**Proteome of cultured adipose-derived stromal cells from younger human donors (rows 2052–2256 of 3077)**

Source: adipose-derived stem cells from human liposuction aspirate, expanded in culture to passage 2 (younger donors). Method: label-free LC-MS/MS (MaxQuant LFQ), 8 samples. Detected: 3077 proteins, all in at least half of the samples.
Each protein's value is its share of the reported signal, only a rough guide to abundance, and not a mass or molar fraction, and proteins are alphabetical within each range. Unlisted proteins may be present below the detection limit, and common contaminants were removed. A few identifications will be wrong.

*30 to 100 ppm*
Long-chain-fatty-acid--CoA ligase 1 (ACSL1) [P33121]; Disintegrin and metalloproteinase domain-containing protein 10 (ADAM10) [O14672]; Adenylosuccinate lyase (ADSL) [P30566]; Acylglycerol kinase, mitochondrial (AGK) [Q53H12]; GTP:AMP phosphotransferase AK3, mitochondrial (AK3) [Q9UIJ7]; Adenylate kinase 4, mitochondrial (AK4) [P27144]; A-kinase anchor protein 8 (AKAP8) [O43823]; DCC-interacting protein 13-beta (APPL2) [Q8NEU8]; ADP-ribosylation factor GTPase-activating protein 3 (ARFGAP3) [Q9NP61]; Rho guanine nucleotide exchange factor 1 (ARHGEF1) [Q92888]; Rho guanine nucleotide exchange factor 7 (ARHGEF7) [Q14155]; Argininosuccinate synthase (ASS1) [P00966]; ATP synthase F(0) complex subunit e, mitochondrial (ATP5ME) [P56385]; V-type proton ATPase subunit F (ATP6V1F) [Q16864]; Ataxin-10 (ATXN10) [Q9UBB4]; Large proline-rich protein BAG6 (BAG6) [P46379]; Bleomycin hydrolase (BLMH) [Q13867]; 3'(2'),5'-bisphosphate nucleotidase 1 (BPNT1) [O95861]; UPF0696 protein C11orf68 (C11orf68) [Q9H3H3]; Calcium-binding protein 39 (CAB39) [Q9Y376]; Peripheral plasma membrane protein CASK (CASK) [O14936].
ATP-dependent Clp protease proteolytic subunit, mitochondrial (CLPP) [Q16740]; ATP-dependent clpX-like chaperone, mitochondrial (CLPX) [O76031]; N-acylneuraminate cytidylyltransferase (CMAS) [Q8NFW8]; Bifunctional coenzyme A synthase (COASY) [Q13057]; Collagen alpha-2(IV) chain (COL4A2) [P08572]; COMM domain-containing protein 9 (COMMD9) [Q9P000]; Cleavage and polyadenylation specificity factor subunit 7 (CPSF7) [Q8N684]; Cleavage stimulation factor subunit 1 (CSTF1) [Q05048]; Cleavage stimulation factor subunit 3 (CSTF3) [Q12996]; Cullin-2 (CUL2) [Q13617]; Cullin-4A (CUL4A) [Q13619]; Cullin-4B (CUL4B) [Q13620]; Dystroglycan 1 (DAG1) [Q14118]; Small ribosomal subunit protein mS29 (DAP3) [P51398]; Deoxycytidylate deaminase (DCTD) [P32321]; ATP-dependent RNA helicase DDX50 (DDX50) [Q9BQ39]; Density-regulated protein (DENR) [O43583]; Dehydrogenase/reductase SDR family member 4 (DHRS4) [Q9BTZ2]; Dehydrogenase/reductase SDR family member 7 (DHRS7) [Q9Y394]; DnaJ homolog subfamily C member 7 (DNAJC7) [Q99615]; Aspartyl aminopeptidase (DNPEP) [Q9ULA0].
Dual specificity protein phosphatase 3 (DUSP3) [P51452]; Probable rRNA-processing protein EBP2 (EBNA1BP2) [Q99848]; Delta(3,5)-Delta(2,4)-dienoyl-CoA isomerase, mitochondrial (ECH1) [Q13011]; Protein EFR3 homolog A (EFR3A) [Q14156]; Eukaryotic translation initiation factor 4E type 2 (EIF4E2) [O60573]; ER membrane protein complex subunit 8 (EMC8) [O43402]; Enolase-phosphatase E1 (ENOPH1) [Q9UHY7]; Ephrin type-A receptor 2 (EPHA2) [P29317]; Epidermal growth factor receptor substrate 15-like 1 (EPS15L1) [Q9UBC2]; Endoplasmic reticulum aminopeptidase 1 (ERAP1) [Q9NZ08]; Endoplasmic reticulum-Golgi intermediate compartment protein 3 (ERGIC3) [Q9Y282]; Persulfide dioxygenase ETHE1, mitochondrial (ETHE1) [O95571]; Protein FAM50A (FAM50A) [Q14320]; Prolyl endopeptidase FAP (FAP) [Q12884]; FHF complex subunit HOOK interacting protein 2A (FHIP2A) [Q5W0V3]; Peptidyl-prolyl cis-trans isomerase FKBP14 (FKBP14) [Q9NWM8]; Peptidyl-prolyl cis-trans isomerase FKBP7 (FKBP7) [Q9Y680]; Glutamine amidotransferase-like class 1 domain-containing protein 3, mitochondrial (GATD3) [P0DPI2]; Elongation factor G, mitochondrial (GFM1) [Q96RP9]; Glutamine--fructose-6-phosphate aminotransferase [isomerizing] 2 (GFPT2) [O94808]; Glutathione hydrolase 5 proenzyme (GGT5) [P36269].
GRB10-interacting GYF protein 2 (GIGYF2) [Q6Y7W6]; PDZ domain-containing protein GIPC1 (GIPC1) [O14908]; Glycosyltransferase 8 domain-containing protein 1 (GLT8D1) [Q68CQ7]; Mannose-1-phosphate guanylyltransferase catalytic subunit beta (GMPPB) [Q9Y5P6]; Golgi membrane protein 1 (GOLM1) [Q8NBJ4]; Golgi reassembly-stacking protein 1 (GORASP1) [Q9BQQ3]; Glutathione peroxidase 7 (GPX7) [Q96SL4]; Glutathione S-transferase Mu 2 (GSTM2) [P28161]; Host cell factor 1 (HCFC1) [P51610]; Probable E3 ubiquitin-protein ligase HERC4 (HERC4) [Q5GLZ8]; Beta-hexosaminidase subunit alpha (HEXA) [P06865]; 3-hydroxyisobutyryl-CoA hydrolase, mitochondrial (HIBCH) [Q6NVY1]; Hydroxymethylglutaryl-CoA lyase, mitochondrial (HMGCL) [P35914]; Hsp70-binding protein 1 (HSPBP1) [Q9NZL4]; Isoamyl acetate-hydrolyzing esterase 1 homolog (IAH1) [Q2TAA2]; Isoleucine--tRNA ligase, mitochondrial (IARS2) [Q9NSE4]; Insulin-degrading enzyme (IDE) [P14735]; Isocitrate dehydrogenase [NAD] subunit beta, mitochondrial (IDH3B) [O43837]; Interferon-induced protein with tetratricopeptide repeats 5 (IFIT5) [Q13325]; Protein Red (IK) [Q13123]; Inositol monophosphatase 1 (IMPA1) [P29218].
Importin-8 (IPO8) [O15397]; Laminin subunit alpha-4 (LAMA4) [Q16363]; Low-density lipoprotein receptor (LDLR) [P01130]; Protein lin-7 homolog C (LIN7C) [Q9NUP9]; Leucine-rich repeat-containing protein 40 (LRRC40) [Q9H9A6]; Protein MAK16 homolog (MAK16) [Q9BXY0]; Mitochondrial antiviral-signaling protein (MAVS) [Q7Z434]; Calcium uniporter protein, mitochondrial (MCU) [Q8NE86]; Mitofusin-2 (MFN2) [O95140]; Alpha-1,3-mannosyl-glycoprotein 2-beta-N-acetylglucosaminyltransferase (MGAT1) [P26572]; Helicase MOV-10 (MOV10) [Q9HCE1]; U3 small nucleolar ribonucleoprotein protein MPP10 (MPHOSPH10) [O00566]; Large ribosomal subunit protein uL11m (MRPL11) [Q9Y3B7]; Large ribosomal subunit protein uL13m (MRPL13) [Q9BYD1]; Large ribosomal subunit protein uL23m (MRPL23) [Q16540]; Large ribosomal subunit protein mL37 (MRPL37) [Q9BZE1]; Large ribosomal subunit protein uL4m (MRPL4) [Q9BYD3]; Large ribosomal subunit protein mL45 (MRPL45) [Q9BRJ2]; Large ribosomal subunit protein uL29m (MRPL47) [Q9HD33]; Small ribosomal subunit protein uS17m (MRPS17) [Q9Y2R5]; Small ribosomal subunit protein mS22 (MRPS22) [P82650].
Small ribosomal subunit protein mS25 (MRPS25) [P82663]; Small ribosomal subunit protein uS9m (MRPS9) [P82933]; Mitochondrial carrier homolog 1 (MTCH1) [Q9NZJ7]; c-Myc-binding protein (MYCBP) [Q99417]; NEDD8-activating enzyme E1 regulatory subunit (NAE1) [Q13564]; RNA cytidine acetyltransferase (NAT10) [Q9H0A0]; NAD(P)H-hydrate epimerase (NAXE) [Q8NCW5]; Condensin complex subunit 2 (NCAPH) [Q15003]; BOS complex subunit NCLN (NCLN) [Q969V3]; Protein NDRG3 (NDRG3) [Q9UGV2]; NADH dehydrogenase [ubiquinone] 1 alpha subcomplex subunit 2 (NDUFA2) [O43678]; NADH dehydrogenase [ubiquinone] 1 alpha subcomplex subunit 6 (NDUFA6) [P56556]; NADH dehydrogenase [ubiquinone] iron-sulfur protein 6, mitochondrial (NDUFS6) [O75380]; NADH dehydrogenase [ubiquinone] flavoprotein 3, mitochondrial (NDUFV3) [P56181]; Nectin-2 (NECTIN2) [Q92692]; Neudesin (NENF) [Q9UMX5]; Neurolysin, mitochondrial (NLN) [Q9BYT8]; RNA-binding protein NOB1 (NOB1) [Q9ULX3]; Nucleolar protein 11 (NOL11) [Q9H8H0]; Polynucleotide 5'-hydroxyl-kinase NOL9 (NOL9) [Q5SY16]; Nucleolar and coiled-body phosphoprotein 1 (NOLC1) [Q14978].
NPC intracellular cholesterol transporter 1 (NPC1) [O15118]; Cytosolic Fe-S cluster assembly factor NUBP2 (NUBP2) [Q9Y5Y2]; FMR1-interacting protein NUFIP2 (NUFIP2) [Q7Z417]; Nuclear pore complex protein Nup214 (NUP214) [P35658]; Nuclear pore complex protein Nup50 (NUP50) [Q9UKX7]; Nucleoporin p54 (NUP54) [Q7Z3B4]; Nucleoredoxin (NXN) [Q6DKJ4]; UDP-N-acetylglucosamine--peptide N-acetylglucosaminyltransferase 110 kDa subunit (OGT) [O15294]; Optineurin (OPTN) [Q96CV9]; Protein mono-ADP-ribosyltransferase PARP4 (PARP4) [Q9UKK3]; Lymphokine-activated killer T-cell-originated protein kinase (PBK) [Q96KB5]; Pericentriolar material 1 protein (PCM1) [Q15154]; Phosducin-like protein 3 (PDCL3) [Q9H2J4]; Pescadillo homolog (PES1) [O00541]; Pleckstrin homology-like domain family B member 1 (PHLDB1) [Q86UU1]; 1-phosphatidylinositol 4,5-bisphosphate phosphodiesterase beta-3 (PLCB3) [Q01970]; DNA-directed RNA polymerases I and III subunit RPAC1 (POLR1C) [O15160]; Inorganic pyrophosphatase 2, mitochondrial (PPA2) [Q9H2U2]; Peptidyl-prolyl cis-trans isomerase-like 3 (PPIL3) [Q9H2H8]; Protein phosphatase 1F (PPM1F) [P49593]; Serine/threonine-protein phosphatase 6 regulatory subunit 3 (PPP6R3) [Q5H9R7].
Palmitoyl-protein thioesterase 1 (PPT1) [P50897]; 5'-AMP-activated protein kinase catalytic subunit alpha-1 (PRKAA1) [Q13131]; cAMP-dependent protein kinase catalytic subunit alpha (PRKACA) [P17612]; Protein kinase C beta type (PRKCB) [P05771]; Major prion protein (PRNP) [P04156]; Serine/threonine-protein kinase PRP4 homolog (PRP4K) [Q13523]; Pre-mRNA-processing factor 6 (PRPF6) [O94906]; Protein PRRC2C (PRRC2C) [Q9Y520]; Proteasome subunit beta type-8 (PSMB8) [P28062]; Proteasome assembly chaperone 1 (PSMG1) [O95456]; Phosphoserine phosphatase (PSPH) [P78330]; Prostaglandin G/H synthase 1 (PTGS1) [P23219]; Pumilio homolog 1 (PUM1) [Q14671]; Glycogen phosphorylase, liver form (PYGL) [P06737]; Sulfhydryl oxidase 2 (QSOX2) [Q6ZRP7]; Rab11 family-interacting protein 5 (RAB11FIP5) [Q9BXF6]; Ras-related protein Rab-34 (RAB34) [Q9BZG1]; Prenylated Rab acceptor protein 1 (RABAC1) [Q9UI14]; Ras-related protein Ral-B (RALB) [P11234]; Ras GTPase-activating protein 3 (RASA3) [Q14644]; RNA-binding protein 10 (RBM10) [P98175].
Pre-mRNA-splicing factor RBM22 (RBM22) [Q9NW64]; RNA-binding protein 42 (RBM42) [Q9BTD8]; Replication factor C subunit 4 (RFC4) [P35249]; Ras-related GTP-binding protein C (RRAGC/RRAGD) [Q9HB90]; U4/U6.U5 tri-snRNP-associated protein 1 (SART1) [O43290]; Protein transport protein Sec24A (SEC24A) [O95486]; Actin-histidine N-methyltransferase (SETD3) [Q86TU7]; Sigma non-opioid intracellular receptor 1 (SIGMAR1) [Q99720]; Tyrosine-protein phosphatase non-receptor type substrate 1 (SIRPA/SIRPB1) [P78324]; Electrogenic aspartate/glutamate antiporter SLC25A13, mitochondrial (SLC25A13) [Q9UJS0]; Proton-coupled zinc antiporter SLC30A1 (SLC30A1) [Q9Y6M5]; Small acidic protein (SMAP) [O00193]; SWI/SNF complex subunit SMARCC1 (SMARCC1) [Q92922]; SWI/SNF-related matrix-associated actin-dependent regulator of chromatin subfamily E member 1 (SMARCE1) [Q969G3]; Structural maintenance of chromosomes flexible hinge domain-containing protein 1 (SMCHD1) [A6NHR9]; SNW domain-containing protein 1 (SNW1) [Q13573]; SRSF protein kinase 1 (SRPK1) [Q96SB4]; Signal transducing adapter molecule 1 (STAM) [Q92783]; Signal transducer and activator of transcription 6 (STAT6) [P42226]; Striatin (STRN) [O43815]; Syntaxin-binding protein 1 (STXBP1) [P61764].
Transcription elongation factor SPT6 (SUPT6H) [Q7KZ85]; Switch-associated protein 70 (SWAP70) [Q9UH65]; Translational activator of cytochrome c oxidase 1 (TACO1) [Q9BSH4]; Tubulin-specific chaperone E (TBCE) [Q15813]; Ribosome quality control complex subunit TCF25 (TCF25) [Q9BQ70]; TIP41-like protein (TIPRL) [O75663]; Transmembrane emp24 domain-containing protein 1 (TMED1) [Q13445]; Torsin-1A-interacting protein 2 (TOR1AIP2) [Q8NFQ8]; Tumor protein p63-regulated gene 1-like protein (TPRG1L) [Q5T0D9]; Tumor susceptibility gene 101 protein (TSG101) [Q99816]; Ubiquitin-conjugating enzyme E2 variant 1 (UBE2V1) [Q13404]; E3 ubiquitin-protein ligase UHRF1 (UHRF1) [Q96T88]; Cytochrome b-c1 complex subunit 9 (UQCR10) [Q9UDW1]; Ubiquitin carboxyl-terminal hydrolase 39 (USP39) [Q53GS9]; Vacuolar protein sorting-associated protein 26B (VPS26B) [Q4G0F5]; Protein YIPF4 (YIPF4) [Q9BSR8].